**Glycine max LOC100794675 (RRM domain-containing protein) [I1MFG7]**

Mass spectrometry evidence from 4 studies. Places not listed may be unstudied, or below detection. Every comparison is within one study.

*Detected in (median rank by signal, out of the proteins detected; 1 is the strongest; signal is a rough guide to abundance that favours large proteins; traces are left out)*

seed: #350 of 3500 (1 study)
radicle: #420 of 3100 (1 study)
tofu: #780 of 1300 (1 study)
root: #3600 of 5500 (1 study)